Glucosinolate hydrolysis products in root versus stem of kohlrabi (Brassica oleracea var. gongylodes)

Roots and the stem below the bulb were collected from mature kohlrabi plants grown in soil in a phytochamber. Freeze-dried tissue was incubated with water so that its own myrosinase released glucosinolate breakdown products, which were extracted and measured by GC-MS. Aliphatic, aromatic and indole glucosinolates each give characteristic isothiocyanates or nitriles, depending on the specifier proteins present.

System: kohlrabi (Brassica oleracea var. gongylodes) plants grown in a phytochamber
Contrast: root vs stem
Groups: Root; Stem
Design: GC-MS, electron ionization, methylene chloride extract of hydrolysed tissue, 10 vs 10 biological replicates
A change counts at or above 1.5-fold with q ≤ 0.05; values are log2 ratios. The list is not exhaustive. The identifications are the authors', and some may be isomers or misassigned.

Of 11 compounds tested, 5 were higher and 3 lower in “Root” than in “Stem”.

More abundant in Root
Indole-3-acetonitrile | +2.9
3-Phenylpropionitrile | +1.8
Phenethyl isothiocyanate | +1.5
5-(Methylthio)pentanenitrile | +1.1
4-(Methylthio)butanenitrile | +0.9

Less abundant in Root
Iberin | -2.2
Sulforaphane | -1.3
Iberverin | -0.8

Products of aromatic and indole glucosinolates are higher in root, including indole-3-acetonitrile from glucobrassicin and both 3-phenylpropionitrile and phenethyl isothiocyanate from gluconasturtiin. Roots of brassicas typically store more of these glucosinolates. In contrast, the methylsulfinyl and methylthio isothiocyanates iberin, sulforaphane and iberverin are lower in root than in stem.